== Plasma proteome of untreated people with relapsing–remitting multiple sclerosis ==

Blood plasma was collected at weekly visits from people with relapsing–remitting multiple sclerosis who were taking no disease-modifying treatment, alongside weekly gadolinium-enhanced 3T brain MRI. Gadolinium enhancement marks lesions where the blood–brain barrier has broken down. The plasma was digested without depleting its most abundant proteins and analysed by label-free mass spectrometry. Samples from patients with low, medium and high lesion activity are pooled here.

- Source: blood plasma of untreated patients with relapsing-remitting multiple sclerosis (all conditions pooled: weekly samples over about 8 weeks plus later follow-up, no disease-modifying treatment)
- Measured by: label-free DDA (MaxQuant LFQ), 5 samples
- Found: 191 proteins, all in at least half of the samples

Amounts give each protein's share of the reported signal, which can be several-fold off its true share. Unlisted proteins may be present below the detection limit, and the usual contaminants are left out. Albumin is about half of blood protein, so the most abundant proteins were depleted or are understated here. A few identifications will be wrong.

ALB (Albumin): 12%; TF (Serotransferrin): 10%; APOA1 (Apolipoprotein A-I): 9.2%; A2M (Alpha-2-macroglobulin): 9.1%; C3 (Complement C3): 7.4%; APOB (Apolipoprotein B-100): 5.4%; IGHG1 (Immunoglobulin heavy constant gamma 1): 4.6%; HP (Haptoglobin): 4.6%; HPX (Hemopexin): 3.3%; IGKC (Immunoglobulin kappa constant): 2.8%; IGHM (Immunoglobulin heavy constant mu): 2.2%; IGHG2 (Immunoglobulin heavy constant gamma 2): 1.6%; APOA4 (Apolipoprotein A-IV): 1.4%; HBA1 (Hemoglobin subunit alpha): 1.3%.
TTR (Transthyretin): 1.2%; ORM1 (Alpha-1-acid glycoprotein 1): 1.2%; F2 (Prothrombin): 1.2%; PLG (Plasminogen): 1.1%; AHSG (Alpha-2-HS-glycoprotein): 0.94%; IGHA1 (Immunoglobulin heavy constant alpha 1): 0.91%; APOH (Beta-2-glycoprotein 1): 0.88%; A1BG (Alpha-1B-glycoprotein): 0.77%; ITIH2 (Inter-alpha-trypsin inhibitor heavy chain H2): 0.74%; SERPINC1 (Antithrombin-III): 0.7%; CFB (Complement factor B): 0.7%; C4BPA (C4b-binding protein alpha chain): 0.67%; VTN (Vitronectin): 0.66%; HBB (Hemoglobin subunit beta): 0.6%.
IGHG4 (Immunoglobulin heavy constant gamma 4): 0.54%; CFH (Complement factor H): 0.51%; HRG (Histidine-rich glycoprotein): 0.48%; IGHG3 (Immunoglobulin heavy constant gamma 3): 0.46%; ITIH1 (Inter-alpha-trypsin inhibitor heavy chain H1): 0.46%; APOA2 (Apolipoprotein A-II): 0.45%; SERPING1 (Plasma protease C1 inhibitor): 0.41%; CLU (Clusterin): 0.39%; HPR (Haptoglobin-related protein): 0.39%; APOC1 (Apolipoprotein C-I): 0.38%; ORM2 (Alpha-1-acid glycoprotein 2): 0.37%; AGT (Angiotensinogen): 0.34%; PON1 (Serum paraoxonase/arylesterase 1): 0.33%; SERPINA3 (Alpha-1-antichymotrypsin): 0.32%.
C5 (Complement C5): 0.29%; GSN (Gelsolin): 0.28%; SERPINF2 (Alpha-2-antiplasmin): 0.26%; SERPIND1 (Heparin cofactor 2): 0.25%; F12 (Coagulation factor XII): 0.24%; AFM (Afamin): 0.24%; AMBP (Protein AMBP): 0.23%; APOE (Apolipoprotein E): 0.2%; SERPINA4 (Kallistatin): 0.17%; PGLYRP2 (N-acetylmuramoyl-L-alanine amidase): 0.16%; APOC3 (Apolipoprotein C-III): 0.16%; JCHAIN (Immunoglobulin J chain): 0.15%; SERPINA1 (Alpha-1-antitrypsin): 0.14%; C9 (Complement component C9): 0.13%.
IGHV3-7/IGHV3-21/IGHV3-48/… (Immunoglobulin heavy variable 3-7): 0.12%; CFI (Complement factor I): 0.12%; C1R (Complement C1r subcomponent): 0.12%; PPBP (Platelet basic protein): 0.12%; SERPINA6 (Corticosteroid-binding globulin): 0.12%; CD5L (CD5 antigen-like): 0.11%; C7 (Complement component C7): 0.11%; C1S (Complement C1s subcomponent): 0.11%; IGFALS (Insulin-like growth factor-binding protein complex acid labile subunit): 0.1%; FN1 (Fibronectin): 0.1%; KNG1 (Kininogen-1): 0.1%; AZGP1 (Zinc-alpha-2-glycoprotein): 0.1%; C6 (Complement component C6): 0.098%; RBP4 (Retinol-binding protein 4): 0.085%.
IGHA2 (Immunoglobulin heavy constant alpha 2): 0.084%; C8B (Complement component C8 beta chain): 0.082%; SERPINF1 (Pigment epithelium-derived factor): 0.079%; IGLC1/IGLL5 (Immunoglobulin lambda constant 1): 0.075%; CP (Ceruloplasmin): 0.072%; LRG1 (Leucine-rich alpha-2-glycoprotein): 0.072%; C1QB (Complement C1q subcomponent subunit B): 0.068%; KLKB1 (Plasma kallikrein): 0.063%; CTTNBP2 (Cortactin-binding protein 2): 0.063%; VWF (von Willebrand factor): 0.06%; C8G (Complement component C8 gamma chain): 0.06%; CPN2 (Carboxypeptidase N subunit 2): 0.06%; PROS1 (Vitamin K-dependent protein S): 0.059%; HABP2 (Factor VII-activating protease): 0.051%.
LUM (Lumican): 0.051%; C1QC (Complement C1q subcomponent subunit C): 0.05%; GPX3 (Glutathione peroxidase 3): 0.048%; SERPINA7 (Thyroxine-binding globulin): 0.047%; PF4 (Platelet factor 4): 0.047%; APCS (Serum amyloid P-component): 0.046%; ITIH3 (Inter-alpha-trypsin inhibitor heavy chain H3): 0.044%; IGKV1-33/IGKV1D-33 (Immunoglobulin kappa variable 1-33): 0.043%; CLEC3B (Tetranectin): 0.043%; IGKV4-1 (Immunoglobulin kappa variable 4-1): 0.042%; IGLV1-47/IGLV1-44 (Immunoglobulin lambda variable 1-47): 0.041%; IGHV3-49 (Immunoglobulin heavy variable 3-49): 0.038%; CPB2 (Carboxypeptidase B2): 0.035%; APOL1 (Apolipoprotein L1): 0.032%.
THBS1 (Thrombospondin-1): 0.031%; F13B (Coagulation factor XIII B chain): 0.031%; C8A (Complement component C8 alpha chain): 0.026%; IGHV5-51 (Immunoglobulin heavy variable 5-51): 0.026%; HBD (Hemoglobin subunit delta): 0.024%; IGKV1-17 (Immunoglobulin kappa variable 1-17): 0.023%; ATRN (Attractin): 0.023%; LBP (Lipopolysaccharide-binding protein): 0.022%; APOC2 (Apolipoprotein C-II): 0.019%; GPLD1 (Phosphatidylinositol-glycan-specific phospholipase D): 0.019%; CA1 (Carbonic anhydrase 1): 0.019%; C2 (Complement C2): 0.018%; C4BPB (C4b-binding protein beta chain): 0.018%; IGLV1-40 (Immunoglobulin lambda variable 1-40): 0.018%.
SHBG (Sex hormone-binding globulin): 0.017%; BTD (Biotinidase): 0.017%; F9 (Coagulation factor IX): 0.017%; IGHV6-1 (Immunoglobulin heavy variable 6-1): 0.017%; IGKV3D-15 (Immunoglobulin kappa variable 3D-15): 0.016%; IGKV3-20 (Immunoglobulin kappa variable 3-20): 0.016%; SAA1 (Serum amyloid A-1 protein): 0.016%; PROC (Vitamin K-dependent protein C): 0.014%; IGHV3-30/IGHV3-23 (Immunoglobulin heavy variable 3-30): 0.014%; ACTG1/ACTB/ACTG2 (Actin, cytoplasmic 2): 0.014%; IGHV2-70D (Immunoglobulin heavy variable 2-70D): 0.014%; ECM1 (Extracellular matrix protein 1): 0.013%; LGALS3BP (Galectin-3-binding protein): 0.013%; GC (Vitamin D-binding protein): 0.013%.
CPN1 (Carboxypeptidase N catalytic chain): 0.012%; FETUB (Fetuin-B): 0.012%; IGKV1-16 (Immunoglobulin kappa variable 1-16): 0.012%; SERPINA10 (Protein Z-dependent protease inhibitor): 0.011%; F10 (Coagulation factor X): 0.011%; FCN3 (Ficolin-3): 0.011%; APOC4 (Apolipoprotein C-IV): 0.011%; IL16 (Pro-interleukin-16): 0.01%; CFD (Complement factor D): 0.01%; MST1/MST1L (Hepatocyte growth factor-like protein): 0.0095%; APOD (Apolipoprotein D): 0.0092%; FGA (Fibrinogen alpha chain): 0.009%; CD14 (Monocyte differentiation antigen CD14): 0.0087%; HGFAC (Hepatocyte growth factor activator serine protease): 0.0086%.
C1RL (Complement C1r subcomponent-like protein): 0.0085%; CETP (Cholesteryl ester transfer protein): 0.0084%; PLTP (Phospholipid transfer protein): 0.0081%; BCHE (Cholinesterase): 0.0076%; DBH (Dopamine beta-hydroxylase): 0.0073%; IGLV3-21 (Immunoglobulin lambda variable 3-21): 0.0072%; CFHR1 (Complement factor H-related protein 1): 0.0071%; F5 (Coagulation factor V): 0.0066%; QSOX1 (Sulfhydryl oxidase 1): 0.0066%; IGHV3-72 (Immunoglobulin heavy variable 3-72): 0.0065%; CD44 (CD44 antigen): 0.0061%; PROZ (Vitamin K-dependent protein Z): 0.006%; F11 (Coagulation factor XI): 0.0057%; IGHV2-26 (Immunoglobulin heavy variable 2-26): 0.0052%.
TGFBI (Transforming growth factor-beta-induced protein ig-h3): 0.0052%; IGLV6-57 (Immunoglobulin lambda variable 6-57): 0.0051%; LCAT (Phosphatidylcholine-sterol acyltransferase): 0.005%; PI16 (Peptidase inhibitor 16): 0.0048%; CFP (Properdin): 0.0048%; IGFBP3 (Insulin-like growth factor-binding protein 3): 0.0046%; FBLN1 (Fibulin-1): 0.0044%; IGHV3-15 (Immunoglobulin heavy variable 3-15): 0.0044%; LPA (Apolipoprotein(a)): 0.0042%; CST3 (Cystatin-C): 0.004%; PIGR (Polymeric immunoglobulin receptor): 0.0039%; IGLV2-18 (Immunoglobulin lambda variable 2-18): 0.0037%; LYZ (Lysozyme C): 0.0037%; IGHV1-2 (Immunoglobulin heavy variable 1-2): 0.0037%.
S100A8 (Protein S100-A8): 0.0036%; PRG4 (Proteoglycan 4): 0.0036%; FCN2 (Ficolin-2): 0.0035%; SPARC (SPARC): 0.0035%; IGHV4-34/IGHV4-61/IGHV4-59/… (Immunoglobulin heavy variable 4-34): 0.0033%; GP1BA (Platelet glycoprotein Ib alpha chain): 0.0031%; PRDX2 (Peroxiredoxin-2): 0.003%; EFEMP1 (EGF-containing fibulin-like extracellular matrix protein 1): 0.003%; APOM (Apolipoprotein M): 0.0028%; LCP1 (Plastin-2): 0.0028%; C1QA (Complement C1q subcomponent subunit A): 0.0028%; SELL (L-selectin): 0.0027%; IGKV2-40/IGKV2D-40/IGKV2-28/… (Immunoglobulin kappa variable 2-40): 0.0025%; IGHV1-69/IGHV1-69D (Immunoglobulin heavy variable 1-69): 0.0025%.
GP5 (Platelet glycoprotein V): 0.0017%; RARRES2 (Retinoic acid receptor responder protein 2): 0.0015%; TFRC (Transferrin receptor protein 1): 0.0015%; IGHV1-24 (Immunoglobulin heavy variable 1-24): 0.0014%; APMAP (Adipocyte plasma membrane-associated protein): 0.0014%; FCGBP (IgGFc-binding protein): 0.0014%; CDH5 (Cadherin-5): 0.0013%; MASP1 (Mannan-binding lectin serine protease 1): 0.0013%; YWHAZ/SFN/YWHAE (14-3-3 protein zeta/delta): 0.00066%.

Values are each protein's share of the summed intensity, not concentrations. The most abundant proteins are albumin, serotransferrin, apolipoprotein A-I and alpha-2-macroglobulin, followed by complement C3, apolipoprotein B-100, immunoglobulins and haptoglobin. Because the plasma was not depleted, these carriers, immunoglobulins and complement and coagulation factors account for most of the list, and low-abundance signalling proteins are scarcely represented. Hemoglobin alpha and beta chains are present, probably from some red-cell lysis during blood handling.